**Arabidopsis thaliana At3g27700 Zinc finger CCCH domain-containing protein 41 [Q9LVX1]**

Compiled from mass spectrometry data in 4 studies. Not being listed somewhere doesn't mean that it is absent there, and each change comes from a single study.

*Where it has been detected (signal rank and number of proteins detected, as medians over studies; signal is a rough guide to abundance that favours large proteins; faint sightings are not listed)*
whole plant | #6200 of 10000 (1 study)

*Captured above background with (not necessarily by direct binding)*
streptavidin pull-downs from biotin-treated 7-day-old Arabidopsis thaliana seedlings; GBPL3-TurboID-3HA pull-down vs wild-type control pull-down: quantified only in GBPL3 bait (n=2)
streptavidin pull-downs from 10-day-old Arabidopsis thaliana seedlings; ACINUS-TurboID vs TurboID-YFP control: 10× (n=3)
streptavidin pull-downs from 10-day-old Arabidopsis thaliana seedlings; ACINUSΔRSB-TurboID vs TurboID-YFP control: 11× (n=3)
streptavidin pull-downs from 10-day-old Arabidopsis thaliana seedlings; SR45-TurboID vs TurboID-YFP control: 4.1× (n=3)
streptavidin pull-downs from biotin-treated Arabidopsis thaliana seedlings expressing TurboID fusions; ACINUS ΔRSB-TurboID pull-down vs YFP-TurboID control: 4.4× (n=3)
streptavidin pull-downs from biotin-treated Arabidopsis thaliana seedlings expressing TurboID fusions; RSB-TurboID pull-down vs YFP-TurboID control: 3.4× (n=3)